Title: LSM4 (Sm-like protein LSM4), Arabidopsis thaliana

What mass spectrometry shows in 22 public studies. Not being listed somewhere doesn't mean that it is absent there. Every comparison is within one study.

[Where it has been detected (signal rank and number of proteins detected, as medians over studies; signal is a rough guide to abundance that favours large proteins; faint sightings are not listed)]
- root  no. 1900 of 6600 (5 studies, 1100 to 3700)
- seed  no. 2200 of 7800 (1 study)
- cell suspension culture  no. 1800 of 4800 (1 study)
- whole plant  no. 2200 of 4800 (4 studies, 1200 to 2500)
- seedling  no. 2400 of 5400 (7 studies, 1100 to 3200)
- cultured cells  no. 2400 of 5100 (2 studies, 1700 to 3000)
- rosette  no. 1700 of 2500 (1 study)

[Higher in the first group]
- 72 h vs 48 h after imbibition — seeds of Arabidopsis thaliana Col-0 — 2.9x (n=3)

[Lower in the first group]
- carbon starvation vs control with carbon — Arabidopsis thaliana Col-0 plants — 1.9x (n=4)
- carbon starvation vs control with carbon, in atg5 knockout — Arabidopsis thaliana plants — 1.5x (n=4)
- carbon starvation vs control with carbon, in atg7 knockout — Arabidopsis thaliana plants — 2x (n=4)
- carbon starvation vs control with carbon, in atg8 nine-gene mutant — Arabidopsis thaliana plants — 1.6x (n=4)

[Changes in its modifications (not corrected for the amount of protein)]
- K48 ubiquitination (K-ε-GG) (F4K4E3): dexamethasone (10 µM, 6 h, VND7 induction) vs mock, in VND7-VP16-GR line — 10-day-old Arabidopsis thaliana seedlings — 3.7x higher (n=4)